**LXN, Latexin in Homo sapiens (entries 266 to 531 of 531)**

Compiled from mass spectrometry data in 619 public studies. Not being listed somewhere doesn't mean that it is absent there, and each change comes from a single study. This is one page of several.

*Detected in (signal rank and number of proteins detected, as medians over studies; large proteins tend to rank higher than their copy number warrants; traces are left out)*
  skeletal muscle [#2500 of 4400 (4 studies, 1800 to 3200)]
  SK-OV-3 cells [#2600 of 4900 (2 studies, 2200 to 3100)]
  AML cells [#2800 of 5400 (2 studies, 1900 to 3700)]
  neural progenitor cells [#2500 of 4400 (2 studies, 580 to 4400)]
  placenta barrier model [#3200 of 7000 (1 study)]
  paraganglioma [#2200 of 3500 (1 study)]
  SKOV3-IP1 cells [#3000 of 6300 (1 study)]
  HEK293T cells [#3100 of 6400 (9 studies, middle half 2500 to 3600)]
  soleus muscle [#2300 of 3600 (1 study)]
  Calu-3 cells [#3300 of 7400 (2 studies, 1700 to 4900)]
  kidney organoids [#2500 of 4200 (1 study)]
  iPSC-derived midbrain progenitor cells [#3100 of 6700 (1 study)]
  liver [#2700 of 4900 (11 studies, middle half 2100 to 3000)]
  organotypic epidermis [#3200 of 6700 (1 study)]
  monocyte-derived mature dendritic cells [#2400 of 3900 (1 study)]
  iPSC-derived microglia [#2600 of 4500 (2 studies, 1200 to 4000)]
  fibroblasts [#3300 of 7000 (2 studies, 3100 to 3500)]
  peripheral blood mononuclear cells [#3100 of 6100 (4 studies, 1500 to 3700)]
  Flp-In 293 cells [#3500 of 7700 (1 study)]
  lung microvascular endothelial cells [#2700 of 4600 (1 study)]
  monocyte-derived mature dendritic cells (Homo sapiens with Human alphaherpesvirus 2) [#2500 of 3900 (1 study)]
  B cells [#2800 of 4900 (2 studies, 1200 to 4400)]
  OCI-AML2 cells [#2700 of 4400 (1 study)]
  RKO cells [#3500 of 7400 (1 study)]
  BT-549 cells [#3100 of 5900 (2 studies, 2800 to 3400)]
  HaCaT cells (Homo sapiens with Human alphaherpesvirus 1) [#3100 of 5800 (1 study)]
  iPSC-derived cardiomyocytes [#3300 of 6500 (3 studies, 1800 to 7100)]
  HFFF-TERT fibroblasts (Homo sapiens with human cytomegalovirus) [#3100 of 5800 (1 study)]
  bone marrow mesenchymal stromal cells [#2800 of 4800 (2 studies, 1900 to 3800)]
  A-498 cells [#3000 of 5300 (2 studies, 2300 to 3700)]
  BLM cells [#3600 of 7700 (1 study)]
  iPSC-derived macrophages [#2700 of 4500 (4 studies, 1800 to 4900)]
  bile duct [#2800 of 4600 (1 study)]
  osteosarcoma cells [#3500 of 7100 (1 study)]
  vertebra bone marrow [#3100 of 5400 (1 study)]
  HEK293A cells [#2700 of 4400 (1 study)]
  kidney tubulointerstitium [#3400 of 6800 (1 study)]
  HK-2 cells (Homo sapiens with Severe acute respiratory syndrome coronavirus 2) [#2700 of 4300 (1 study)]
  HAP1 cells [#3700 of 7800 (4 studies, 2600 to 5300)]
  pleura [#3100 of 5500 (1 study)]
  CD34+ bone marrow cells [#2700 of 4100 (1 study)]
  tumor [#3300 of 6200 (1 study)]
  carotid atherosclerotic plaque [#2800 of 4400 (1 study)]
  skin tumor [#3400 of 6500 (1 study)]
  H441 cells [#3700 of 7700 (2 studies, 3200 to 4300)]
  MEL202 R625G-DEG cells [#3800 of 7900 (1 study)]
  tonsil [#3000 of 5000 (1 study)]
  RPTEC/TERT1 cells [#2700 of 4000 (1 study)]
  U-87 MG cells [#3700 of 7400 (3 studies, 1100 to 4000)]
  chronic lymphocytic leukemia cells [#2700 of 4000 (2 studies, 2500 to 2900)]
  kidney tubules [#3000 of 5000 (1 study)]
  right atrium [#3100 of 5200 (2 studies, 3100 to 3200)]
  cardiac organoids [#2700 of 3900 (1 study)]
  memory T cells [#3200 of 5500 (1 study)]
  MUTZ-3 cells [#2800 of 4200 (1 study)]
  naive T cells [#3200 of 5400 (1 study)]
  left ventricle [#3600 of 6700 (2 studies)]
  HFFF-TERT fibroblasts (Homo sapiens with Human betaherpesvirus 5) [#3700 of 7000 (2 studies, 3500 to 3900)]
  glioblastoma [#4000 of 8300 (2 studies, 3600 to 4400)]
  low-grade serous ovarian carcinoma cell lines [#3300 of 5500 (1 study)]
  peripheral blood AML blasts [#3300 of 5500 (1 study)]
  dermal microvascular endothelial cells [#3600 of 6500 (1 study)]
  peripheral blood leukemia cells [#3300 of 5600 (2 studies, 3300 to 3400)]
  cerebral organoids [#3900 of 7500 (3 studies, 3100 to 4400)]
  jejunal enteroids [#3700 of 6700 (1 study)]
  iPSC-derived astrocytes [#3700 of 6900 (2 studies, 3100 to 4300)]
  T-REx-293 cells [#3800 of 7100 (2 studies, 3500 to 4000)]
  CD4+ CAR-T cells [#3200 of 5100 (1 study)]
  A549-hACE2 cells [#3700 of 6700 (1 study)]
  mammary xenograft tumor (Homo sapiens with Mus musculus) [#4100 of 8300 (1 study)]
  AML blasts [#3200 of 5000 (1 study)]
  kidney tubular epithelial cells [#4400 of 9200 (1 study)]
  PSN1 cells [#4400 of 8900 (1 study)]
  brain organoids (Homo sapiens with Oropouche virus) [#3400 of 5200 (1 study)]
  T cells [#3400 of 5100 (1 study)]
  pancreatic neuroendocrine neoplasm [#4000 of 7000 (1 study)]
  retinal pigment epithelium [#4000 of 7100 (1 study)]
  EGI-1 cells [#3600 of 5800 (1 study)]
  CaOV3 cells [#3400 of 5000 (1 study)]
  KURAMOCHI cells [#3500 of 5100 (1 study)]
  interventricular septum [#3600 of 5400 (1 study)]
  ARPE-19 cells [#4000 of 6600 (2 studies, 2900 to 5000)]
  HFF-1 cells (Homo sapiens with Human betaherpesvirus 5) [#3500 of 5100 (1 study)]
  TT cells [#4400 of 8100 (1 study)]
  craniopharyngioma [#3600 of 5300 (1 study)]
  cultured adipocytes [#3800 of 6000 (1 study)]
  KBM-7 cells [#4300 of 7500 (1 study)]
  LM3 cells [#3600 of 5300 (1 study)]
  iPSC-derived retinal pigment epithelium [#4300 of 7600 (1 study)]
  A549-hACE2 cells (Homo sapiens with Severe acute respiratory syndrome coronavirus 2) [#4100 of 6700 (1 study)]
  dermal fibroblasts [#3800 of 5800 (3 studies, 1100 to 3900)]
  TEX cells [#4100 of 6800 (1 study)]
  DLD-1 cells [#4900 of 9300 (2 studies, 4800 to 4900)]
  metastatic pancreatic ductal adenocarcinoma tumor [#4300 of 7000 (1 study)]
  LS1034 cells [#4500 of 7900 (1 study)]
  hESC-derived organoids [#4400 of 7200 (1 study)]
  SEM cells [#4800 of 8100 (1 study)]
  valve interstitial cells [#4600 of 7600 (1 study)]
  A2780 cells [#4200 of 6100 (2 studies, 3400 to 4900)]
  MIA PaCa-2 cells [#5100 of 8600 (1 study)]
  thoracic aorta [#4600 of 6800 (1 study)]
  fibroblasts (Homo sapiens with human cytomegalovirus) [#4600 of 6600 (1 study)]
  induced pluripotent stem cells [#5000 of 7900 (7 studies, 4000 to 6500)]
  LM2 cells [#5100 of 7400 (1 study)]
  cultured cancer cells [#5600 of 8300 (1 study)]
  embryonic stem cells [#6000 of 9300 (2 studies, 5800 to 6300)]
  embryoid bodies [#6600 of 9500 (1 study)]
  HCT116 cells [#7300 of 11000 (1 study)]

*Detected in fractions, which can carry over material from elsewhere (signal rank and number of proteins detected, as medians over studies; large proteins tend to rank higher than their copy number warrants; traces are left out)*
  MCF10A cells, extracellular vesicles [#110 of 1300 (2 studies, 100 to 130)]
  MCF-7 cells, culture medium [#100 of 580 (1 study)]
  MCF7 cells, extracellular vesicles [#220 of 2600 (1 study)]
  IMR-90 cells, soluble fraction [#380 of 7100 (1 study)]
  blood, depleted of abundant proteins [#160 of 710 (1 study)]
  engineered vascular tissue, ECM-enriched extract (guanidine) [#550 of 7800 (1 study)]
  engineered vascular tissue, soluble extract [#560 of 8100 (1 study)]
  ascites, extracellular vesicles [#660 of 2900 (1 study)]
  HUVEC, culture medium [#720 of 3100 (1 study)]
  lung, soluble fraction [#650 of 2300 (1 study)]
  fibroblasts, cytosol [#1200 of 6100 (1 study)]
  fibroblasts, cytosol (Homo sapiens with Murine respirovirus) [#1200 of 5900 (1 study)]
  nasal epithelial cells, mucus [#1100 of 4000 (1 study)]

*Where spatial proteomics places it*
  cytosol [SGBS adipocytes, SGBS preadipocytes]

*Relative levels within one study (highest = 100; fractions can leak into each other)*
  pleura cancer cell lines 100, thyroid cancer cells 92, kidney cancer cell lines 30, prostate cancer cell lines 21, down to soft tissue cancer cell lines 1
  MCF7 cells 100, LCC2 cells 74, HCC70 cells 69, HCC1937 cells 61, down to BT-549 cells 29
  MCF7 cells 100, HCC38 cells 55, SUM149PT cells 30, HCC1143 cells 30, down to T47D cells 19
  HCC1937 cells 100, MDA-MB-468 cells 43, MDA-MB-231 cells 17, HCC1599 cells 13, down to SUM185PE cells 10
  SET-2 cells 100, Kasumi-1 cells 12, UT-7 cells 9, OCI-AML2 cells 8, down to MV4-11 cells 1
  G-361 cells 100, SH-4 cells 44, SK-MEL-1 cells 38, SK-MEL-3 cells 21, down to RPMI-7951 cells 4
  TMD5 cells 100, NALL-1 cells 81, NALM-16 cells 60, LC4-1 cells 58, down to Jurkat cells 4
  foreskin fibroblasts 100
  skull 100, vertebra 71, pelvis 38
  white adipose tissue 100, stromal vascular fraction 90, adipocytes 10
  RPE1 cells 100, HEK293T cells 6, U2OS cells 3, HCT116 cells 1
  MCF7 cells 100, NCI-H2030 cells 67, NCI-H1975 cells 14, BLM cells 7, down to Jurkat cells 2
  AsPC-1 cells 100, PANC-1 cells 100, HPAC cells 44, Panc 10.05 cells 11, down to SW1990 cells 2
  NCI-H1437 cells culture medium 100, NCI-H1975 cells culture medium 4
  PANC-1 cells 100, PANC-1 and stellate cell co-culture 73, pancreatic stellate cells 7
  PANC-1 and stellate cell co-culture 100, PANC-1 cells 100, pancreatic stellate cells 19
  red blood cells 100, reticulocytes 43, bone marrow reticulocytes 9
  fractions of neural stem cells: cytosol 100, whole 73, nucleus 25

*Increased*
  22Rv1 prostate cancer cells vs benign RWPE-1 cells, both in MEM, in human 22Rv1 prostate cancer cells vs human RWPE-1 benign prostate epithelial cells: 2× (n=3)
  doxycycline-induced EWSR1-FLI1 knockdown vs untreated, in human A673 Ewing sarcoma cells with doxycycline-inducible EWSR1-FLI1 shRNA: 7.4× (n=3)
  EBV infection (14 days) vs uninfected, in primary B cells isolated from human peripheral blood and cultured: 1.3× (n=3)
  EBV infection (28 days) vs uninfected, in primary B cells isolated from human peripheral blood and cultured: 1.4× (n=3)
  7 days storage vs immediate processing, citrate tube, in large extracellular vesicles isolated from blood plasma of healthy adults: quantified only in Citrate 7 d (n=3)
  trastuzumab-resistant vs parental, in human BT-474 breast cancer cells: 2.5×
  SARS-CoV-2 infection (24 h) vs mock, in human Calu-3 cells: 2.1× (n=3)
  hESC-macrophage engraftment vs no macrophages, day 14, in engineered cardiac microtissues from human embryonic stem cell-derived cardiomyocytes and fibroblasts: 1.9× (n=9)
  inflamed Crohn's disease vs non-IBD control, in colon mucosa from surgical resections of humans: 2.4× (n=8)
  p53 and p62 double knockdown vs control shRNA, in cultured human cancer cells carrying mutant p53 R273H: 1.7× (n=2)
  CHIP knockout vs wild type, both with DMSO, in human cultured cell line: 1.6× (n=3)
  CHIP knockout vs wild type, both treated with 17-AAG, in human cultured cell line: 1.7× (n=3)
  FBL knockdown vs scrambled control, 96 h, in cultured human cells: 1.3× (n=3)
  90 days of differentiation vs undifferentiated stem cells, in human neocortex-derived neuroepithelial stem cell cultures: 2.1× (n=3)
  embryoid body differentiation vs undifferentiated stem cells, in embryoid bodies differentiated from human H9 embryonic stem cells vs human H9 embryonic stem cells: 1.4× (n=3)
  Barrett's esophagus vs normal esophagus, in esophageal biopsies from humans: 2.2× (n=5)
  10-fold excess cysteine vs complete medium (24 h), in human HEK293T cells: 1.8× (n=4)
  14 days on 3D PDMS scaffolds vs day 0, in CD34-positive hematopoietic stem cells from mobilized peripheral blood of healthy donors, expanded in vitro: 1.8× (n=4)
  HNF4A DNA-binding domain deletion vs wild type, at day 9, in hepatic progenitor cells (day 9 of differentiation) derived from human embryonic stem cells: 2.7× (n=4)
  HNF4A DNA-binding domain deletion vs wild type, at day 16, in immature hepatocytes (day 16 of differentiation) derived from human embryonic stem cells: 2.2× (n=4)
  ionizing radiation-induced senescence vs proliferating cells, in human hTERT RPE-1 retinal pigment epithelial cells: 1.6× (n=4)
  day 7 vs day 0 of differentiation, in human imBMEP-A immortalized bone marrow erythroid progenitor cells: 6.1× (n=8)
  Inflachromene (5 days) vs untreated, in proliferative early-passage human IMR90 lung fibroblasts: 1.6× (n=3)
  day 4 vs day 0 of neuronal differentiation, in H9 human embryonic stem cells differentiating into induced neurons by NGN2 induction: 1.4× (n=2)
  iPSC 201B7 vs parental dermal fibroblasts, in human induced pluripotent stem cells 201B7 vs human dermal fibroblasts HDF1388 in culture: 2.4× (n=3)
  aneurysm tissue without thrombus vs control aorta, in infrarenal abdominal aorta tissue from human adults: 4× (n=5)
  apical-out suspension culture vs Matrigel culture, both in differentiation medium for 6 days, in human jejunal enteroids derived from adult stem cells: 13× (n=4)
  day 34 vs day 22 of differentiation, in kidney organoids differentiated from human induced pluripotent stem cells: 1.9× (n=3)
  lymphocyte-rich hepatocellular carcinoma vs adjacent normal tissue, in formalin-fixed paraffin-embedded liver tissue from patients with hepatocellular carcinoma: 1.6× (n=13)
  severe alcohol-related hepatitis vs healthy liver, in RIPA-soluble protein fraction of human liver tissue: 4.9× (n=11)
  alcohol-related cirrhosis vs healthy liver, in RIPA-soluble protein fraction of human liver tissue: 2.9× (n=11)
  FGF2 (24 h) vs control, in human MCF-7 breast cancer cells: 2.3× (n=3)
  FGF4 (24 h) vs control, in human MCF-7 breast cancer cells: 2.6× (n=3)
  long-term estrogen-deprived (LTED) vs parental, both serum-starved and unstimulated, in human MCF7 breast cancer cells: 4.8× (n=3)
  tamoxifen-resistant (TAMR) vs parental, both serum-starved and unstimulated, in human MCF7 breast cancer cells: 2.5× (n=3)
  long-term estrogen-deprived (LTED) cells in their own estrogen-free medium vs parental cells in normal medium, in human MCF7 breast cancer cells: 17× (n=3)
  tamoxifen-resistant (TAMR) cells with 4-hydroxytamoxifen vs parental cells in normal medium, in human MCF7 breast cancer cells: 2.8× (n=3)
  long-term estrogen deprivation vs parental regular medium, in human MCF7 breast cancer cells: 15× (n=3)
  CAF-induced MDSC vs immature dendritic cells, in monocyte-derived myeloid cells from healthy human blood donors: 2.5× (n=3)
  RMC-7977 (24 h) vs DMSO, in human PANC-1 pancreatic cancer cells: 1.6× (n=3)
  RMC-7977 (168 h) vs DMSO, in human PANC-1 pancreatic cancer cells: 1.9× (n=3)
  acinar cell carcinoma vs normal, in formalin-fixed paraffin-embedded pancreas tissue from people: 1.8× (n=9)
  pancreatic ductal adenocarcinoma vs normal, in formalin-fixed paraffin-embedded pancreas tissue from people: 3.2× (n=9)
  long-term zinc treatment vs untreated, in human PC-3 prostate cancer cells: 10× (n=3)
  PC3 prostate cancer cells vs benign RWPE-1 cells, both in MEM, in human PC3 prostate cancer cells vs human RWPE-1 benign prostate epithelial cells: 7.6× (n=3)
  erythrocytes vs circulating reticulocytes, in human erythrocytes isolated from peripheral blood vs human circulating reticulocytes isolated from peripheral blood: 2.4× (n=4)
  palbociclib 6 days vs 2 days, in human RPE1 cells arrested in G1 with palbociclib: 2× (n=3)
  postoperative leakage vs no leakage, day 1 after surgery, in postoperative abdominal drain fluid from patients after pancreatic surgery: 1.7× (n=14)
  doxycycline-induced EWSR1-FLI1 knockdown vs untreated, in human TC-32 Ewing sarcoma cells with doxycycline-inducible EWSR1-FLI1 shRNA: 1.5× (n=3)
  early-onset Alzheimer's disease vs age-matched cognitively unimpaired younger controls, in post-mortem middle temporal lobe grey matter from human donors: 1.8× (n=11)
  2% DMSO vs N2B27 medium without DMSO, in human naive pluripotent stem cells differentiated in 2D culture toward trophectoderm: 2.1×
  prostratin vs untreated, in human U937 promonocytic cells: 1.7× (n=3)
  reconditioning with whole blood vs decellularized, in tissue-engineered human veins: 3.2× (n=15)

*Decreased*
  adrenocortical tumour vs normal adrenal tissue, in adrenal gland tissue from children: 1.6× (n=32)
  osteogenic induction for 14 days vs growth medium (day 0), mock control cells, in human ASC/TERT1 adipose-derived mesenchymal stem cells carrying an empty vector: 1.7× (n=3)
  osteogenic induction for 14 days vs growth medium (day 0), control shRNA cells, in human ASC/TERT1 adipose-derived mesenchymal stem cells carrying a control shRNA vector: 1.7× (n=3)
  EBV infection (2 days) vs uninfected, in primary B cells isolated from human peripheral blood and cultured: 1.5× (n=3)
  chronic granulomatous disease vs healthy, in purified blood neutrophil granulocytes from humans: 1.6× (n=5)
  bone marrow (immature) reticulocytes vs circulating reticulocytes, in human bone marrow reticulocytes vs human circulating reticulocytes isolated from peripheral blood: 4.3× (n=4)
  colon tumour vs non-tumour mucosa, in extracellular vesicles isolated from the interstitium of human colon tissue: 2× (n=10)
  colorectal cancer tumor vs adjacent normal tissue, in colon tissue from colorectal cancer patients: 1.5× (n=45)
  1% O2 vs 20% O2 for 7 days, in primary human coronary artery endothelial cells cultured for 7 days: 1.8× (n=5)
  cortical organoids (IDMA medium) vs undifferentiated iPSCs, in 10-week cortical organoids differentiated from human induced pluripotent stem cells vs human induced pluripotent stem cells (UCLiOO017-A-1 line): quantified only in iPSC (n=3)
  rosiglitazone vs solvent control, in adipocytes differentiated in culture from stromal vascular fraction cells of human subcutaneous adipose tissue: 3.8× (n=7)
  STIL vs FOXJ1-negative epithelium, in laser-microdissected epithelial cells from human fallopian tube lesions and high-grade serous carcinoma: 1.6× (n=8)
  invasive carcinoma vs FOXJ1-negative epithelium, in laser-microdissected epithelial cells from human fallopian tube lesions and high-grade serous carcinoma: 1.6× (n=6)
  E326K GCase overexpression vs empty vector, in human Flp-In T-REx HEK293 cells inducibly expressing V5-FLAG-tagged GCase or empty vector: 1.3× (n=2)
  day 11 vs day 7 of culture, in human hematopoietic stem cells cultured ex vivo: 2.1× (n=4)
  HCMV infection (48 h) vs mock, in wild-type cells, in human HFF-1 foreskin fibroblasts: 2.6× (n=4)
  HCMV infection (72 h) vs mock, in wild-type cells, in human HFF-1 foreskin fibroblasts: 3.3× (n=4)
  HCMV infection (48 h) vs mock, in ZAP knockout cells, in human HFF-1 foreskin fibroblasts: 1.7× (n=4)
  HCMV infection (72 h) vs mock, in ZAP knockout cells, in human HFF-1 foreskin fibroblasts: 2.7× (n=4)
  MG132 (from 2 h after infection) vs no MG132, in vaccinia virus infection at 12 h, in human HFFF-TERT fibroblasts: 1.4× (n=3)
  PRDX6 siRNA vs non-targeting siRNA, in senescent cells, in ionizing radiation-induced senescent human hTERT RPE-1 cells: 1.7× (n=8)
  Ngn2-induced neurons (18 days) vs hiPSCs, in human hiPSC-derived Ngn2-induced neurons vs human hiPSCs: 3.3× (n=2)
  day 7 of neuronal induction vs undifferentiated iPSCs, in human iPSC-derived cells carrying doxycycline-inducible NGN2, cultured feeder-free: 1.8× (n=3)
  day 14 of neuronal induction vs undifferentiated iPSCs, in human iPSC-derived cells carrying doxycycline-inducible NGN2, cultured feeder-free: 1.8× (n=3)
  lesional vs non-lesional skin of psoriasis patients, in laser-microdissected inner epidermis (excluding stratum corneum) of human skin biopsies: 1.7× (n=8)
  day 4 of differentiation vs day 0 iPSCs, in human Ff-I01 iPSCs differentiated into hepatocyte-like cells in 2D culture: 1.8× (n=2)
  day 7 of differentiation vs day 0 iPSCs, in human Ff-I01 iPSCs differentiated into hepatocyte-like cells in 2D culture: 2.4× (n=3)
  day 9 of differentiation vs day 0 iPSCs, in human Ff-I01 iPSCs differentiated into hepatocyte-like cells in 2D culture: 1.5× (n=3)
  day 11 of differentiation vs day 0 iPSCs, in human Ff-I01 iPSCs differentiated into hepatocyte-like cells in 2D culture: 2.2× (n=3)
  day 21 of differentiation vs day 0 iPSCs, in human Ff-I01 iPSCs differentiated into hepatocyte-like cells in 2D culture: 2.3× (n=3)
  erdafitinib-resistant vs parental, in human JMSU1 bladder cancer cells: 2.7× (n=3)
  chronic BRAF-inhibitor resistant vs parental, both DMSO-treated, in human K029A melanoma cells: 18× (n=3)
  100 nM CG-428 (2 h) vs DMSO, in human KM-12 colorectal cancer cells: 1.6× (n=3)
  hepatocellular carcinoma vs intrahepatic cholangiocarcinoma on normal liver, in fresh-frozen tumour tissue from patients with liver or bile duct cancers: 2.4× (n=6)
  LNCaP prostate cancer cells vs benign RWPE-1 cells, both in MEM, in human LNCaP prostate cancer cells vs human RWPE-1 benign prostate epithelial cells: quantified only in RWPE-1 MEM (n=3)
  co-culture with neural progenitor cells vs spheroids alone, in human MCF-7 breast cancer cells FACS-sorted from 3D spheroids: 1.5× (n=4)
  IGF1 supplementation vs none, day 3 of differentiation, in primary human myotubes differentiated in culture from skeletal muscle myoblasts in serum-free medium: 1.9× (n=4)
  IGF1 supplementation vs none, day 8 of differentiation, in primary human myotubes differentiated in culture from skeletal muscle myoblasts in serum-free medium: 2× (n=4)
  IGF1 supplementation vs none, day 9 of differentiation, in primary human myotubes differentiated in culture from skeletal muscle myoblasts in serum-free medium: 1.8× (n=4)
  IGF1 supplementation vs none, day 10 of differentiation, in primary human myotubes differentiated in culture from skeletal muscle myoblasts in serum-free medium: 1.6× (n=4)
  day 10 vs day 1 of differentiation, with IGF1, in primary human myotubes differentiated in culture from skeletal muscle myoblasts in serum-free medium: 1.9× (n=4)
  day 59 duct-like organoids vs day 13 pancreatic progenitors, in pancreatic cells differentiated in vitro from human embryonic stem cell line HUES8: 1.5× (n=3)
  cisplatin-induced drug-resistant cells vs parental, in single human PC3 prostate cancer cells: 3.7× (n=72)
  palbociclib alone (enlarged) vs palbociclib plus Torin1 for 6 days, in human RPE1 cells arrested in G1 with palbociclib: 2.6× (n=3)
  enlarged cells vs contact-inhibited cells, both in palbociclib for 6 days, in human RPE1 cells arrested in G1 with palbociclib: 2× (n=3)
  10 µM TBBPS vs DMSO (8 days), in in vitro differentiated human SGBS adipocytes: 1.5× (n=4)
  GPX1 shRNA knockdown vs non-targeting control shRNA, in human T-5H-FC#1 myxoid liposarcoma model cells transduced with lentiviral shRNA, grown as adherent monolayer cultures: 3× (n=3)
  1 mM glyoxal (48 h) vs untreated, in primary human umbilical vein endothelial cells (HUVEC) cultured in vitro: 1.7× (n=4)
  miR-141 overexpression vs scrambled control, in human WPMY-1 prostate stromal cells: 2× (n=3)

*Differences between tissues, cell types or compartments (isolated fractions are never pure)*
  embryonal carcinoma cells vs foreskin fibroblasts, in Homo sapiens: quantified only in Fibroblasts (n=3)
  primary adipocytes vs stromal vascular fraction, in Homo sapiens: 7.8× lower (n=7)
  blood outgrowth endothelial cells vs umbilical vein endothelial cells, both untreated, in Homo sapiens: 1.9× higher (n=3)
  immune-enriched vs tumor-enriched cellular neighborhood, in archival FFPE triple-negative breast cancer tissue, laser-microdissected cellular neighborhoods: 3.4× higher (n=4)
  nucleus vs cytosol, resting cells, in Homo sapiens CD4+ T cells: 3.5× lower (n=3)
  membrane/organelle fraction vs cytosol, resting cells, in Homo sapiens CD4+ T cells: 3.2× lower (n=3)
  embryonic stem cells vs foreskin fibroblasts, in Homo sapiens: quantified only in Fibroblasts (n=3)
  epithelium overlying fibroblastic foci vs IPF alveoli, in laser-capture microdissected formalin-fixed lung tissue from humans: 2× lower (n=11)
  FOXJ1-positive vs FOXJ1-negative epithelium, in laser-microdissected epithelial cells from human fallopian tube lesions and high-grade serous carcinoma: 2.2× higher (n=25)
  fibroblastic focus vs adjacent alveoli, in Homo sapiens: 2.6× higher (n=6)
  fibroblastic foci vs IPF alveoli, in laser-capture microdissected formalin-fixed lung tissue from humans: 1.6× higher (n=12)
  HBMEC/ciB vs hCMEC/D3 plasma membrane, in Homo sapiens plasma membrane: 7.3× higher (n=3)
  immortalized HCMEC/D3 cells vs primary HBMVEC, in Homo sapiens: 6× lower (n=3)
  nuclear fraction vs cytoplasmic fraction, in Homo sapiens HEK293F cells: 2.6× lower (n=4)
  hepatic stellate cells vs hepatocytes, in Homo sapiens: quantified only in Stellate cells (n=3)
  HUVECs vs iPSCs, in Homo sapiens: 7.5× higher (n=3)
  KURAMOCHI vs NIHOVCAR3 cells, in Homo sapiens: 2× lower (n=6)
  MCF-7 vs HEK293 cells, in Homo sapiens: 41× higher (n=3)
  nucleus vs whole cell input, in human neural stem cells: 3× lower (n=4)
  nucleus vs cytosol, in human neural stem cells: 4.1× lower (n=4)
  stroma vs tumor epithelium, in Homo sapiens: 3.5× higher (n=15)
  red blood cells vs dermal interstitial fluid, in Homo sapiens: 12× higher (n=5)
  skull vs pelvis, in Homo sapiens: 2.6× higher (n=15)
  fibroblast-like synoviocytes vs mesenchymal stromal cells, in Homo sapiens: 2.8× higher (n=5)